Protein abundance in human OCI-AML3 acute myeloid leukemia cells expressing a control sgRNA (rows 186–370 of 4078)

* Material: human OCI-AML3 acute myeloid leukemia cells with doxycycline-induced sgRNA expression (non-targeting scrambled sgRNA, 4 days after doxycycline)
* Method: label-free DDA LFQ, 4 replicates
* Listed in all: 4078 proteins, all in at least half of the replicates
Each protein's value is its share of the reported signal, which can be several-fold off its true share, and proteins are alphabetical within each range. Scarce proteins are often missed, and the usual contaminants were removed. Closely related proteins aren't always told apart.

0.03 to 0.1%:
AARS1 (Alanine--tRNA ligase, cytoplasmic); ACAT1 (Acetyl-CoA acetyltransferase, mitochondrial); ACLY (ATP-citrate synthase); ACTN1 (Alpha-actinin-1); ACTN4 (Alpha-actinin-4); ACTR2 (Actin-related protein 2); ACTR3 (Actin-related protein 3); ADSS2 (Adenylosuccinate synthetase isozyme 2); AHCY (Adenosylhomocysteinase); AK2 (Adenylate kinase 2, mitochondrial); ALYREF (THO complex subunit 4); ANP32B (Acidic leucine-rich nuclear phosphoprotein 32 family member B); ANP32E (Acidic leucine-rich nuclear phosphoprotein 32 family member E); ANXA6 (Annexin A6).
APEX1 (DNA repair nuclease/redox regulator APEX1); APRT (Adenine phosphoribosyltransferase); ARL8B (ADP-ribosylation factor-like protein 8B); ARPC3 (Actin-related protein 2/3 complex subunit 3); ARPC4 (Actin-related protein 2/3 complex subunit 4); ATP5PB (ATP synthase peripheral stalk subunit b, mitochondrial); ATP5PD (ATP synthase peripheral stalk subunit d, mitochondrial); BASP1 (Brain acid soluble protein 1); BSG (Basigin); BTF3 (Transcription factor BTF3); CACYBP (Calcyclin-binding protein); CALM3/CALM2/CALM1 (Calmodulin-3); CANX (Calnexin); CAP1 (Adenylyl cyclase-associated protein 1).
CAPZB (F-actin-capping protein subunit beta); CBX3 (Chromobox protein homolog 3); CCT3 (T-complex protein 1 subunit gamma); CCT4 (T-complex protein 1 subunit delta); CCT5 (T-complex protein 1 subunit epsilon); CCT8 (T-complex protein 1 subunit theta); CDC37 (Hsp90 co-chaperone Cdc37); CDC42 (Cell division control protein 42 homolog); CES1 (Liver carboxylesterase 1); CHMP4A (Charged multivesicular body protein 4a); CYCS (Cytochrome c); DDX3X/DDX3Y (ATP-dependent RNA helicase DDX3X); DDX5 (Probable ATP-dependent RNA helicase DDX5); DHX9 (ATP-dependent RNA helicase A).
DIABLO (Diablo IAP-binding mitochondrial protein); DNAJA1 (DnaJ homolog subfamily A member 1); DNAJA2 (DnaJ homolog subfamily A member 2); DPYSL2 (Dihydropyrimidinase-related protein 2); DUT (Deoxyuridine 5'-triphosphate nucleotidohydrolase, mitochondrial); DYNLL1 (Dynein light chain 1, cytoplasmic); ECHS1 (Enoyl-CoA hydratase, mitochondrial); EIF4A3 (Eukaryotic initiation factor 4A-III); EPRS1 (Bifunctional glutamate/proline--tRNA ligase); ERH (Enhancer of rudimentary homolog); FDPS (Farnesyl pyrophosphate synthase); FH (Fumarate hydratase, mitochondrial); FKBP4 (Peptidyl-prolyl cis-trans isomerase FKBP4); GANAB (Neutral alpha-glucosidase AB).
GLUD1/GLUD2 (Glutamate dehydrogenase 1, mitochondrial); GNB1 (Guanine nucleotide-binding protein G(I)/G(S)/G(T) subunit beta-1); GPI (Glucose-6-phosphate isomerase); GRB2 (Growth factor receptor-bound protein 2); HDGF (Hepatoma-derived growth factor); HNRNPA3 (Heterogeneous nuclear ribonucleoprotein A3); HNRNPDL (Heterogeneous nuclear ribonucleoprotein D-like); HNRNPF (Heterogeneous nuclear ribonucleoprotein F); HNRNPM (Heterogeneous nuclear ribonucleoprotein M); HNRNPR (Heterogeneous nuclear ribonucleoprotein R); HSP90B1 (Endoplasmin); HSPA4 (Heat shock 70 kDa protein 4); HSPA9 (Stress-70 protein, mitochondrial); HSPB1 (Heat shock protein beta-1).
ILF2 (Interleukin enhancer-binding factor 2); IMPDH2 (Inosine-5'-monophosphate dehydrogenase 2); JPT1 (Jupiter microtubule associated homolog 1); KARS1 (Lysine--tRNA ligase); KHDRBS1 (KH domain-containing, RNA-binding, signal transduction-associated protein 1); KPNB1 (Importin subunit beta-1); LCP1 (Plastin-2); LMNA (Prelamin-A/C); MACROH2A1 (Core histone macro-H2A.1); MAP4K4 (Mitogen-activated protein kinase kinase kinase kinase 4); MATR3 (Matrin-3); MDH1 (Malate dehydrogenase, cytoplasmic); MYL12A/MYL12B/MYL9 (Myosin regulatory light chain 12A); MYL6 (Myosin light polypeptide 6).
NACA (Nascent polypeptide-associated complex subunit alpha, muscle-specific form); NAP1L1 (Nucleosome assembly protein 1-like 1); NASP (Nuclear autoantigenic sperm protein); NONO (Non-POU domain-containing octamer-binding protein); PA2G4 (Proliferation-associated protein 2G4); PABPC1 (Polyadenylate-binding protein 1); PAICS (Bifunctional phosphoribosylaminoimidazole carboxylase/phosphoribosylaminoimidazole succinocarboxamide synthetase); PCBP1 (Poly(rC)-binding protein 1); PCNA (Proliferating cell nuclear antigen); PDIA6 (Protein disulfide-isomerase A6); PHB2 (Prohibitin-2); PLEK (Pleckstrin); PPA1 (Inorganic pyrophosphatase); PPIB (Peptidyl-prolyl cis-trans isomerase B).
PPP1CA (Serine/threonine-protein phosphatase PP1-alpha catalytic subunit); PPP2R1A (Serine/threonine-protein phosphatase 2A 65 kDa regulatory subunit A alpha isoform); PRDX2 (Peroxiredoxin-2); PRDX3 (Thioredoxin-dependent peroxide reductase, mitochondrial); PRDX4 (Peroxiredoxin-4); PRKDC (DNA-dependent protein kinase catalytic subunit); PSMA2 (Proteasome subunit alpha type-2); PSMA6 (Proteasome subunit alpha type-6); PSME1 (Proteasome activator complex subunit 1); PSME2 (Proteasome activator complex subunit 2); PSME3IP1 (PSME3-interacting protein); PTBP1 (Polypyrimidine tract-binding protein 1); PTGES3 (Prostaglandin E synthase 3); PYCARD (Apoptosis-associated speck-like protein containing a CARD).
PYGL (Glycogen phosphorylase, liver form); RAB10 (Ras-related protein Rab-10); RAB1A (Ras-related protein Rab-1A); RAB29 (Ras-related protein Rab-7L1); RAC2 (Ras-related C3 botulinum toxin substrate 2); RANBP1 (Ran-specific GTPase-activating protein); RBBP4 (Histone-binding protein RBBP4); RBM12 (RNA-binding protein 12); RBM3 (RNA-binding protein 3); RBMX (RNA-binding motif protein, X chromosome); RGS10 (Regulator of G-protein signaling 10); RNH1 (Ribonuclease inhibitor); RPL10 (Large ribosomal subunit protein uL16); RPL11 (Large ribosomal subunit protein uL5).
RPL14 (Large ribosomal subunit protein eL14); RPL17 (Large ribosomal subunit protein uL22); RPL24 (Large ribosomal subunit protein eL24); RPL26 (Large ribosomal subunit protein uL24); RPL32 (Large ribosomal subunit protein eL32); RPL34 (Large ribosomal subunit protein eL34); RPL35 (Large ribosomal subunit protein uL29); RPL35A (Large ribosomal subunit protein eL33); RPL36 (Large ribosomal subunit protein eL36); RPL38 (Large ribosomal subunit protein eL38); RPL5 (Large ribosomal subunit protein uL18); RPS10/RPS10P5 (Small ribosomal subunit protein eS10); RPS11 (Small ribosomal subunit protein uS17); RPS21 (Small ribosomal subunit protein eS21).
RPS23 (Small ribosomal subunit protein uS12); RPS24 (Small ribosomal subunit protein eS24); RPS5 (Small ribosomal subunit protein uS7); RTTN (Rotatin); RUVBL1 (RuvB-like 1); S100A11 (Protein S100-A11); SATB1 (DNA-binding protein SATB1); SERBP1 (SERPINE1 mRNA-binding protein 1); SETDB1 (Histone-lysine N-methyltransferase SETDB1); SFPQ (Splicing factor, proline- and glutamine-rich); SHMT2 (Serine hydroxymethyltransferase, mitochondrial); SLC25A3 (Solute carrier family 25 member 3); SLC25A5 (ADP/ATP translocase 2); SNRNP200 (U5 small nuclear ribonucleoprotein 200 kDa helicase).
SNRPD2 (Small nuclear ribonucleoprotein Sm D2); SNRPD3 (Small nuclear ribonucleoprotein Sm D3); SNRPG/SNRPGP15 (Small nuclear ribonucleoprotein G); SRSF1 (Serine/arginine-rich splicing factor 1); SRSF2 (Serine/arginine-rich splicing factor 2); SSB (Lupus La protein); ST13/ST13P5 (Hsc70-interacting protein); STIP1 (Stress-induced-phosphoprotein 1); SUMO2/SUMO4 (Small ubiquitin-related modifier 2); TALDO1 (Transaldolase); TARS1 (Threonine--tRNA ligase 1, cytoplasmic); TCP1 (T-complex protein 1 subunit alpha); TMOD3 (Tropomodulin-3); TMPO (Lamina-associated polypeptide 2, isoform alpha).
TMSB4X (Thymosin beta-4); TPT1 (Translationally-controlled tumor protein); TRIM28 (Transcription intermediary factor 1-beta); TUBA1A/TUBA3D/TUBA3C/… (Tubulin alpha-1A chain); TUBA1C (Tubulin alpha-1C chain); UBA1 (Ubiquitin-like modifier-activating enzyme 1); UBE2L3/UBE2L5 (Ubiquitin-conjugating enzyme E2 L3); UBE2N (Ubiquitin-conjugating enzyme E2 N); UBE2V1 (Ubiquitin-conjugating enzyme E2 variant 1); UBE2V2 (Ubiquitin-conjugating enzyme E2 variant 2); VCP (Transitional endoplasmic reticulum ATPase); VDAC1 (Non-selective voltage-gated ion channel VDAC1); WARS1 (Tryptophan--tRNA ligase, cytoplasmic); WASHC4 (WASH complex subunit 4).
YARS1 (Tyrosine--tRNA ligase, cytoplasmic); YBX3 (Y-box-binding protein 3); YWHAQ (14-3-3 protein theta).